**Homo sapiens Zinc finger CCHC domain-containing protein 2 (ZCCHC2) [Q9C0B9]**

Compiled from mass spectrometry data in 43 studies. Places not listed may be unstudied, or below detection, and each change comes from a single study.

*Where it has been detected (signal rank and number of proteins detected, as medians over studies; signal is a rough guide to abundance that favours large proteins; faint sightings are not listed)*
• colon cancer cells [rank 1800 of 6100 (1 study)]
• SK-N-BE(2) cells [rank 3400 of 7600 (1 study)]
• HaCaT cells (Homo sapiens with Human alphaherpesvirus 1) [rank 3700 of 6600 (1 study)]
• KM12 cells [rank 3800 of 6700 (1 study)]
• HaCaT cells [rank 4000 of 6600 (1 study)]
• MCF-7 cells [rank 4400 of 7400 (3 studies, 2000 to 5000)]
• lymphoma cell lines [rank 5200 of 9100 (1 study)]
• HepG2 cells [rank 4700 of 7500 (4 studies, 1400 to 5000)]
• HCT116 cells [rank 5800 of 11000 (1 study)]
• HEK293 cells [rank 5600 of 9800 (2 studies, 5100 to 6000)]
• HEK293T cells [rank 5000 of 7500 (2 studies, 4200 to 5700)]
• Jurkat cells [rank 5100 of 7700 (1 study)]
• PC-3 cells [rank 5600 of 9000 (1 study)]
• Flp-In T-REx 293 cells [rank 5700 of 8300 (1 study)]
• LNCaP cells [rank 6100 of 8800 (1 study)]

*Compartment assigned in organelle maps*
• cytosol, including cytoskeleton [HCC827 cells]
• nucleus [U2OS cells]
• centrosome [HEK293 cells]
• cytosol [HEK293 cells]

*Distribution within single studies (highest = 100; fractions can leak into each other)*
• HCC38 cells 100, CAL-51 cells 81, HCC1143 cells 61, SUM149PT cells 58, down to MDA-MB-157 cells 34

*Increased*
• human A549 lung epithelial cells carrying an ISG15-promoter Renilla reporter (AIR cells) | IFN-beta deltaS13 10x vs mock | 2.3× (n=3)
• primary B cells isolated from human peripheral blood and cultured | EBV infection (2 days) vs uninfected | 2.7× (n=3)
• primary B cells isolated from human peripheral blood and cultured | EBV infection (4 days) vs uninfected | 1.7× (n=3)
• human Calu-3 lung adenocarcinoma cells | ancestral SARS-CoV-2 (3 days) vs UV-inactivated ancestral virus | 1.7× (n=3)
• human Calu-3 lung adenocarcinoma cells | ancestral SARS-CoV-2 (3 days) vs not infected | 1.6× (n=3)
• human Calu-3 lung adenocarcinoma cells | alpha variant SARS-CoV-2 (3 days) vs not infected | 1.9× (n=3)
• primary human CD4 T cells | 100 U interferon-beta vs vehicle at time point 7 | 2.4× (n=4)
• primary human CD4 T cells | 1000 U interferon-beta vs vehicle at time point 7 | 2.4× (n=4)
• cultured human cells (FamC set) | Torin plus CK2 inhibitor vs Torin alone | 1.3× (n=4)
• human HCT116 colorectal cancer cells | BRG1 knockout after 8 months vs early time point | 2.5× (n=2)
• human HT-1080 fibrosarcoma cells | elesclomol with CuCl2 vs vehicle (DMSO) | 1.4× (n=3)

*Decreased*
• cultured human cells (FamC set) | Torin vs DMSO | 1.5× (n=4)
• human HEK cells with inducible His-tagged SPG7 | doxycycline-induced SPG7 E409Q vs uninduced (DMSO) | 2× (n=5)
• human HT29 colorectal cancer cells | PHD2 and GSTP1 double knockout vs control | 2.2× (n=3)
• human LNCaP cells | compound T (48 h) vs DMSO | 5.4× (n=3)
• human MCF7 breast cancer cells | long-term estrogen deprivation vs parental regular medium | 5.1× (n=3)
• human NCI-H660 cells | compound T (48 h) vs DMSO | 1.7× (n=3)
• human OCI-Ly18 diffuse large B cell lymphoma cells | DOT1L inhibitor plus EZH2 inhibitor vs DMSO | 1.5× (n=4)
• human PANC-1 pancreatic cancer cells | RMC-7977 (168 h) vs DMSO | 1.8× (n=3)
• human PC3 cells | compound T (48 h) vs DMSO | 4.3× (n=3)
• human SW1222 colorectal cancer cells | hypoxia vs normoxia, both at pH 6.4 | 2.4× (n=3)
• PMA-differentiated human THP-1 macrophages | MVA infection (12 h) vs mock-infected (12 h) | 2.1× (n=2)
• PMA-differentiated human THP-1 macrophages | MVA infection with cytosine arabinoside (12 h) vs mock-infected (12 h) | 1.9× (n=2)

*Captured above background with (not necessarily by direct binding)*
• streptavidin pull-downs of biotinylated proteins from human HEK293 (Flp-In T-REx) cells expressing PSMA4-miniTurbo vs streptavidin pull-downs of biotinylated proteins from human HEK293 (Flp-In T-REx) cells expressing miniTurbo alone | PSMA4-miniTurbo pull-down vs miniTurbo-only control pull-down, both untreated | 2.1× (n=4)
• streptavidin pull-downs of biotinylated proteins from human U87-MG cells expressing doxycycline-induced MX2 constructs with TurboID | MX2-TurboID fusion vs TurboID released from MX2 (T2A control), no interferon | quantified only in MX2 -IFN (n=4)

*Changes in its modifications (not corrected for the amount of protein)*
• S236 phosphorylation (Q9C0B9): human OVCAR5 ovarian cancer cells | cisplatin for 24 h vs untreated, V5 control cells | 1.6× lower (n=4)
• S236 phosphorylation (Q9C0B9): human OVCAR5 ovarian cancer cells | cisplatin for 24 h vs untreated, V5-CT45 cells | 1.6× lower (n=4)
• S422 phosphorylation (Q9C0B9): human BL-2 Burkitt lymphoma cells | 30 min anti-IgM stimulation vs unstimulated, both with DMSO solvent | 1.5× higher (n=2)
• S572 phosphorylation (Q9C0B9): human retinal pigment epithelial cells | USP7 inhibitor (4 h) vs untreated | 2.4× higher (n=2)
• S572 phosphorylation (Q9C0B9): human retinal pigment epithelial cells | okadaic acid vs untreated | 5.8× higher (n=3)
• S649 and/or S652 phosphorylation (Q9C0B9): human pancreatic ductal adenocarcinoma cells | copanlisib (24 h) vs vehicle control (24 h) | 1.7× lower (n=3)
• S649 and/or S652 phosphorylation (Q9C0B9): human pancreatic ductal adenocarcinoma cells | copanlisib plus subasumstat (24 h) vs vehicle control (24 h) | 1.7× lower (n=3)
• S791 phosphorylation (Q9C0B9): human BT-474 cells | 10% serum (10 min) vs untreated | 3× higher (n=4)